# Metabolite changes in lentil (Lens culinaris cv. Anicia) seeds between 8 h and 24 h of imbibition at 30°C

Lentil seeds of cultivar Anicia were soaked and then kept at 100% humidity and 30°C under continuous light. Seeds at 24 h, when most had pushed out a radicle, are compared with seeds at 8 h, when germination had just begun at this temperature. Germination sensu stricto ends at radicle protrusion, so this comparison spans its completion.

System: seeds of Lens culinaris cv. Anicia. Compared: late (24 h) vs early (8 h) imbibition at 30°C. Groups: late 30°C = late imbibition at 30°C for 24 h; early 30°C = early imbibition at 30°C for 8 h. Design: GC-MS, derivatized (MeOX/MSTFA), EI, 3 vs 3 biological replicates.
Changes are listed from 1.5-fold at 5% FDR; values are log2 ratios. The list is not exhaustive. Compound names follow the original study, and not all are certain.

Of 112 compounds compared, 27 were higher and 2 lower in “late 30°C” than in “early 30°C”.

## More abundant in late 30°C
  Melibiose	+14.0
  O-Acetylserine	+12.0
  Fructose	+4.0
  Glucose	+3.2
  Isoleucine	+2.4
  Leucine	+2.3
  Serine	+2.0
  Mannose	+1.9
  Proline	+1.9
  Valine	+1.8
  Alanine	+1.7
  GABA	+1.7
  Galactose	+1.5
  Threonine	+1.4
  Threonic acid	+1.3
  Phenylalanine	+1.3
  Tyrosine	+1.2
  Glutamine	+1.1
  Methionine	+1.1
  cis-Aconitic acid	+1.0
  Asparagine	+1.0
  Glycine	+1.0
  Pinitol	+0.8
  Malonic acid	+0.7
  D-chiro-Inositol	+0.7
  myo-Inositol	+0.6
  Lysine	+0.6

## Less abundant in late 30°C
  Malic acid	-0.8
  Catechin	-0.6

Melibiose and O-acetylserine were not detected at 8 h, so their very large fold values only mark their appearance. Fructose, glucose, branched-chain amino acids, serine, proline and GABA rise, while malic acid and catechin fall. Seeds at 24 h include emerging radicle tissue, and this interval is longer than the corresponding one at 25°C.